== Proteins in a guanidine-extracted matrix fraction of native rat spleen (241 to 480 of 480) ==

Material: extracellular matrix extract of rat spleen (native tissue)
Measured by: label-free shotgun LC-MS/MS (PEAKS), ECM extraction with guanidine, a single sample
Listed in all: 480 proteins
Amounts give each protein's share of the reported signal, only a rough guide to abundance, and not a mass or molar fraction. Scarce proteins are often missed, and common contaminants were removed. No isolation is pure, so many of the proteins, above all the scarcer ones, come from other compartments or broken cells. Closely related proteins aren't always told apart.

241. Atp5pb ATP synthase peripheral stalk subunit b, mitochondrial — 270 ppm
242. RT1-Du MHC class II antigen — 270 ppm
243. RT1-Da Histocompatibility 2 class II antigen E alpha — 270 ppm
244. Actr3 Actin-related protein 3 — 270 ppm
245. Serpina1 Alpha-1-antiproteinase — 270 ppm
246. Ppib Peptidyl-prolyl cis-trans isomerase B — 270 ppm
247. Anxa1 Annexin A1 — 260 ppm
248. Sptan1 Spectrin alpha chain non-erythrocytic 1 — 260 ppm
249. C9EH87 Alpha II spectrin — 260 ppm
250. Rpl19 Large ribosomal subunit protein eL19 — 250 ppm
251. Cd22 CD22 antigen (Predicted) — 250 ppm
252. Fga Fga protein — 250 ppm
253. Dpysl2 Dihydropyrimidinase-related protein 2 — 250 ppm
254. Gdi2 Rab GDP dissociation inhibitor beta — 250 ppm
255. Rpn2 Dolichyl-diphosphooligosaccharide--protein glycosyltransferase subunit 2 — 250 ppm
256. Ddx3x DEAD-box helicase 3 X-linked — 250 ppm
257. Ddx3y DEAD-box helicase 3 Y-linked — 250 ppm
258. Hadhb Trifunctional enzyme subunit beta, mitochondrial — 250 ppm
259. Prss3b Cationic trypsinogen — 240 ppm
260. Cox5a Cytochrome c oxidase subunit 5A, mitochondrial — 240 ppm
261. Fcna Ficolin (Collagen/fibrinogen domain containing) 1 — 240 ppm
262. Fcn1 Ficolin-1 — 240 ppm
263. Ptpn6 Tyrosine-protein phosphatase non-receptor type — 240 ppm
264. Rps25l3 40S ribosomal protein S25 — 240 ppm
265. Rps25 40S ribosomal protein S25 — 240 ppm
266. Vcl Vinculin — 240 ppm
267. Rpl10 Large ribosomal subunit protein uL16 — 230 ppm
268. Cct2 T-complex protein 1 subunit beta — 230 ppm
269. Itga2b Integrin subunit alpha 2b — 230 ppm
270. Itgal Integrin alpha L — 230 ppm
271. LOC367586 LOC367586 protein — 230 ppm
272. Ywhab 14-3-3 protein beta/alpha — 220 ppm
273. Coro1b Coronin — 220 ppm
274. Susd2 Sushi domain-containing 2 — 220 ppm
275. Rps23 Small ribosomal subunit protein uS12 — 210 ppm
276. Rab10 RAB10 member RAS oncogene family — 210 ppm
277. MDH2 Malate dehydrogenase — 210 ppm
278. Rps18 40S ribosomal protein S18 — 210 ppm
279. M0R5K9 Uncharacterized protein — 210 ppm
280. Rps18l2 Small ribosomal subunit protein uS13 — 210 ppm
281. Rps18l5 Small ribosomal subunit protein uS13 — 210 ppm
282. Phb1 Prohibitin 1 — 210 ppm
283. Atp2a2 Sarcoplasmic/endoplasmic reticulum calcium ATPase 2 — 210 ppm
284. Idh2 Isocitrate dehydrogenase [NADP], mitochondrial — 210 ppm
285. Col4a1 Collagen type IV alpha 1 chain — 200 ppm
286. Stom RCG45489 isoform CRA_a — 200 ppm
287. Col12a1 Collagen alpha-1(XII) chain — 200 ppm
288. Tinagl1 Tubulointerstitial nephritis antigen-like — 200 ppm
289. Cct4 T-complex protein 1 subunit delta — 190 ppm
290. LOC102555453 — 190 ppm
291. Rpl12 Large ribosomal subunit protein uL11 — 190 ppm
292. Mbp Myelin basic protein transcript variant 1 — 190 ppm
293. Lamc1 Laminin subunit gamma 1 — 180 ppm
294. Ywhae 14-3-3 protein epsilon — 180 ppm
295. Cat Catalase — 180 ppm
296. Rps9l1 Small ribosomal subunit protein uS4 — 180 ppm
297. Rps9 Ribosomal protein S9-like 1 — 180 ppm
298. Rpl23 Large ribosomal subunit protein uL14 — 180 ppm
299. Rps14 Small ribosomal subunit protein uS11 — 180 ppm
300. LOC100911847 40S ribosomal protein S14 — 180 ppm
301. G6pdx Glucose-6-phosphate 1-dehydrogenase — 170 ppm
302. Rab11b Ras-related protein Rab-11B — 170 ppm
303. Rab11a Ras-related protein Rab-11A — 170 ppm
304. Atp6v1a ATPase H+-transporting V1 subunit A — 170 ppm
305. Cdc42 Cell division control protein 42 homolog — 170 ppm
306. Uqcrc1 Cytochrome b-c1 complex subunit 1, mitochondrial — 170 ppm
307. Rab1A Ras-related protein Rab-1A — 170 ppm
308. Q7TPK7 small monomeric GTPase — 170 ppm
309. Rpl30 Large ribosomal subunit protein eL30 — 160 ppm
310. LOC108351936 60S ribosomal protein L30-like — 160 ppm
311. Hnrnpc Heterogeneous nuclear ribonucleoprotein C isoform CRA_b — 160 ppm
312. RT1-Db1h MHC class II RT1D beta1 chain antigen — 160 ppm
313. RT1-Db1n MHC class II RT1D beta1 chain antigen — 160 ppm
314. LOC100911576 Heterogeneous nuclear ribonucleoproteins C1/C2-like — 160 ppm
315. Rpl7 60S ribosomal protein L7 — 160 ppm
316. RT1-Db1 Rano class II histocompatibility antigen D-1 beta chain — 160 ppm
317. Vat1 Synaptic vesicle membrane protein VAT-1 homolog — 160 ppm
318. Ca2 Carbonic anhydrase 2 — 160 ppm
319. Cct8 Chaperonin subunit 8 (Theta) (Predicted) isoform CRA_a — 160 ppm
320. Rpl32l3 Ribosomal protein L32 like 3 — 160 ppm
321. Rpl32 Large ribosomal subunit protein eL32 — 160 ppm
322. Hsd17b4 Peroxisomal multifunctional enzyme type 2 — 150 ppm
323. Etfb Electron transfer flavoprotein subunit beta — 150 ppm
324. Ptbp1 Polypyrimidine tract binding protein 1 isoform CRA_c — 150 ppm
325. Sar1a SAR1 gene homolog A (S. cerevisiae) isoform CRA_b — 150 ppm
326. RT1.Alu Major histocompatibility complex class I — 150 ppm
327. RT1.A(u) RT1.A(U) alpha chain — 150 ppm
328. Q31256 MHC class I RT1.Au heavy chain — 150 ppm
329. Hspa4 Heat shock 70 kDa protein 4 — 140 ppm
330. Icam1 Intercellular adhesion molecule 1 — 140 ppm
331. H2afv Histone H2A — 140 ppm
332. H2az1 Histone H2A.Z — 140 ppm
333. H2afz Histone H2A — 140 ppm
334. Ptges3 Prostaglandin E synthase 3 — 130 ppm
335. C1qbp Complement component 1 Q subcomponent-binding protein, mitochondrial — 130 ppm
336. Hebp1 Hebp1 protein — 130 ppm
337. Sub1 Activated RNA polymerase II transcriptional coactivator p15 — 130 ppm
338. Nup210 Nuclear pore membrane glycoprotein 210 — 130 ppm
339. Mug1 Murinoglobulin-1 — 130 ppm
340. Tnxb Tnxb protein — 130 ppm
341. Srsf3 RCG61099 isoform CRA_b — 130 ppm
342. Etfa Electron transfer flavoprotein subunit alpha, mitochondrial — 120 ppm
343. Itgam Integrin alpha M — 120 ppm
344. Gstp1 Glutathione S-transferase P — 120 ppm
345. Cybb Endothelial type gp91-phox — 120 ppm
346. Uba1 Ubiquitin-like modifier-activating enzyme 1 — 120 ppm
347. Vwf von Willebrand factor — 120 ppm
348. Atp1a1 Sodium/potassium-transporting ATPase subunit alpha-1 — 120 ppm
349. Sptb Spectrin beta chain — 110 ppm
350. Gpd2 Glycerol-3-phosphate dehydrogenase mitochondrial — 110 ppm
351. Tkt Transketolase — 110 ppm
352. Lbr Delta(14)-sterol reductase LBR — 110 ppm
353. Pdha1 Pyruvate dehydrogenase E1 component subunit alpha — 110 ppm
354. D4A5G8 Pyruvate dehydrogenase E1 component subunit alpha — 110 ppm
355. Sept7 Septin-7 — 110 ppm
356. Septin7 Septin-7 — 110 ppm
357. Erlin2 Erlin-2 — 110 ppm
358. Aif1 Allograft inflammatory factor 1 — 110 ppm
359. Kpnb1 Importin subunit beta-1 — 110 ppm
360. Ndufb10 NADH:ubiquinone oxidoreductase subunit B10 — 100 ppm
361. Ywhaz 14-3-3 protein zeta/delta — 100 ppm
362. Vcp Transitional endoplasmic reticulum ATPase — 100 ppm
363. Atic Bifunctional purine biosynthesis protein ATIC — 100 ppm
364. Ctsg Cathepsin G — 100 ppm
365. Tagln2 Transgelin-2 — 99 ppm
366. Aldh16a1 Aldehyde dehydrogenase family 16 member A1 — 98 ppm
367. Rhog Ras homolog family member G — 96 ppm
368. Blvra Biliverdin reductase A — 95 ppm
369. Ckb Creatine kinase B-type — 92 ppm
370. Ruvbl1 RuvB-like 1 — 92 ppm
371. Cmpk1 UMP-CMP kinase — 92 ppm
372. A8USN8 Chloride intracellular channel 1 — 90 ppm
373. Clic1 Chloride intracellular channel protein 1 — 90 ppm
374. Vcam1 Vascular cell adhesion protein 1 — 88 ppm
375. Col5a1 Collagen alpha-1(V) chain — 88 ppm
376. Pnp Purine nucleoside phosphorylase — 87 ppm
377. Rpl18a Large ribosomal subunit protein eL20 — 87 ppm
378. Atp2a3 Calcium-transporting ATPase — 85 ppm
379. Dbt Dihydrolipoamide acetyltransferase component of pyruvate dehydrogenase complex — 84 ppm
380. Pdhb Pyruvate dehydrogenase E1 component subunit beta mitochondrial — 83 ppm
381. Ilk Scaffold protein ILK — 80 ppm
382. Capza2 F-actin-capping protein subunit alpha-2 — 80 ppm
383. Hist1h1c Histone cluster 1 H1 family member c — 80 ppm
384. Myo1c Unconventional myosin-Ic — 77 ppm
385. Psma6 Proteasome endopeptidase complex — 76 ppm
386. Rpl36l3 60S ribosomal protein L36 — 76 ppm
387. Rpl36 60S ribosomal protein L36 — 76 ppm
388. Ahcy Adenosylhomocysteinase — 76 ppm
389. Rpl36l5 60S ribosomal protein L36 — 76 ppm
390. Ruvbl2 RuvB-like helicase — 76 ppm
391. Rpl28 60S ribosomal protein L28 — 75 ppm
392. D3ZJD3 Uncharacterized protein — 75 ppm
393. AABR07016623.1 Large ribosomal subunit protein eL28 — 75 ppm
394. Glud1 Glutamate dehydrogenase 1, mitochondrial — 73 ppm
395. Lgals1 Galectin-1 — 72 ppm
396. Q6PEC5 Superoxide dismutase [Cu-Zn] — 71 ppm
397. Sod1 Superoxide dismutase — 71 ppm
398. Rab7a Ras-related protein Rab-7a — 70 ppm
399. Tcp1 T-complex protein 1 subunit alpha — 70 ppm
400. Tpd52l2 Tumor protein D54 — 69 ppm
401. S100a9 Protein S100-A9 — 68 ppm
402. Dld Dihydrolipoyl dehydrogenase, mitochondrial — 67 ppm
403. Gnb1 Guanine nucleotide-binding protein G(I)/G(S)/G(T) subunit beta-1 — 67 ppm
404. H1-0 Histone H1.0 — 67 ppm
405. Samhd1 SAM and HD domain-containing deoxynucleoside triphosphate triphosphohydrolase 1 — 64 ppm
406. Rps20l4 Small ribosomal subunit protein uS10 — 64 ppm
407. Rps20l1 Small ribosomal subunit protein uS10 — 64 ppm
408. Rps20 40S ribosomal protein S20 — 64 ppm
409. A0A0G2JY70 Uncharacterized protein — 64 ppm
410. Atp6v1e1 ATPase H+ transporting V1 subunit E isoform 1 isoform CRA_a — 63 ppm
411. Slc25a4 ADP/ATP translocase 1 — 62 ppm
412. Hyou1 Hyou1 protein — 62 ppm
413. Ddx17 DEAD (Asp-Glu-Ala-Asp) box polypeptide 17 isoform CRA_a — 61 ppm
414. PrLZ Prostate leucine zipper variant 2 — 60 ppm
415. Tpd52 Tumor protein D52 — 60 ppm
416. Psmc1 26S proteasome regulatory subunit 4 — 58 ppm
417. Dnm2 Dynamin-2 — 58 ppm
418. Tapbp TAP binding protein — 57 ppm
419. pRM10 Nucleic acid binding factor pRM10 — 57 ppm
420. Hnrnpab CArG-binding factor A — 57 ppm
421. Sh3bgrl3 SH3 domain-binding glutamic acid-rich-like protein 3 — 56 ppm
422. Septin1 Septin-1 — 55 ppm
423. Ap1b1 AP complex subunit beta — 55 ppm
424. Mpp1 p55 protein — 54 ppm
425. LOC652956 p55 protein — 54 ppm
426. Camk2d Calcium/calmodulin-dependent protein kinase type II subunit delta — 54 ppm
427. Flot1 Flotillin-1 — 54 ppm
428. Q6P2A7 Flot1 protein — 54 ppm
429. Ddx5 DEAD (Asp-Glu-Ala-Asp) box polypeptide 5 — 54 ppm
430. Tmem43 Transmembrane protein 43 — 50 ppm
431. Napa Alpha-soluble NSF attachment protein — 49 ppm
432. Ywhaq 14-3-3 protein theta — 49 ppm
433. Q65ZS7 Rat apolipoprotein E protein — 48 ppm
434. Apoe Apolipoprotein E — 48 ppm
435. Cd47 Leukocyte surface antigen CD47 — 47 ppm
436. Srsf7 RCG61762 isoform CRA_d — 43 ppm
437. Gmfg Glia maturation factor gamma — 43 ppm
438. Sfrs7 RCG61762 isoform CRA_a — 43 ppm
439. Rab6a RCG39700 isoform CRA_d — 43 ppm
440. Lyn Tyrosine-protein kinase Lyn — 43 ppm
441. Serpinb1a Leukocyte elastase inhibitor A — 43 ppm
442. Stt3a STT3A catalytic subunit of the oligosaccharyltransferase complex — 42 ppm
443. Fabp4 Fabp4 protein — 42 ppm
444. Dsp Desmoplakin — 41 ppm
445. Prkacb cAMP-dependent protein kinase catalytic subunit beta — 41 ppm
446. Sptbn1 Spectrin beta chain — 40 ppm
447. Asah1 Acid ceramidase — 40 ppm
448. Acsf2 Medium-chain acyl-CoA ligase ACSF2, mitochondrial — 40 ppm
449. Dync1h1 Cytoplasmic dynein 1 heavy chain 1 — 40 ppm
450. RPL18 Ribosomal protein L18 — 39 ppm
451. Dock2 Dedicator of cytokinesis 2 — 37 ppm
452. Fis1 Mitochondrial fission 1 protein — 35 ppm
453. Atp1b3 Sodium/potassium-transporting ATPase subunit beta-3 — 34 ppm
454. Dstn Destrin — 32 ppm
455. Npm1 Nucleophosmin — 32 ppm
456. DLST DLST protein — 32 ppm
457. Ank1 Ankyrin 1 — 30 ppm
458. Pdhx Dihydrolipoamide acetyltransferase component of pyruvate dehydrogenase complex — 29 ppm
459. Ap2a2 AP-2 complex subunit alpha — 29 ppm
460. Eprs Glutamyl-prolyl-tRNA synthetase — 29 ppm
461. Psmc6 Psmc6 protein — 28 ppm
462. Lama5 Laminin subunit alpha 5 — 27 ppm
463. C3 Complement C3 — 25 ppm
464. Jup Plakoglobin — 23 ppm
465. Numa1 Nuclear mitotic apparatus protein 1 — 23 ppm
466. Snrpn Small nuclear ribonucleoprotein-associated protein N — 22 ppm
467. Snrpb Small nuclear ribonucleoprotein-associated protein B — 22 ppm
468. Tpr Nucleoprotein TPR — 22 ppm
469. Lamb2 Laminin subunit beta-2 — 19 ppm
470. Ola1 Obg-like ATPase 1 — 18 ppm
471. Col5a2 Collagen type V alpha 2 chain — 18 ppm
472. Ewsr1 Ewing sarcoma breakpoint region 1 — 17 ppm
473. LOC100912481 RNA-binding protein EWS-like — 17 ppm
474. Hsd17b10 3-hydroxyacyl-CoA dehydrogenase type-2 — 17 ppm
475. Impdh2 Inosine-5'-monophosphate dehydrogenase — 14 ppm
476. Kif5b Kinesin-1 heavy chain — 12 ppm
477. Copb2 Coatomer subunit beta' — 11 ppm
478. Ehd2 EH domain-containing protein 2 — 9.1 ppm
479. Mmrn1 Multimerin 1 — 8 ppm
480. Anxa11 Annexin — 6.6 ppm